Title: THAPSDRAFT_260953 (Ornithine cyclodeaminase), Thalassiosira pseudonana [B8BQZ0]

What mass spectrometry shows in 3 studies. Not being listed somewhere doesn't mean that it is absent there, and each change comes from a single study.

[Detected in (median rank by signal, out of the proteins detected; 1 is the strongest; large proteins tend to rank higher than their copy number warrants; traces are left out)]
- cultured cells | #700 of 2700 (3 studies, 210 to 920)

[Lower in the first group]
- Thalassiosira pseudonana CCMP1335 cell cultures grown in pH-stat | high pCO2 low pH vs low pCO2 low pH | 1.7x (n=4)
- Thalassiosira pseudonana CCMP1335 cell cultures grown in pH-stat | high pCO2 low pH vs low pCO2 high pH | 1.6x (n=4)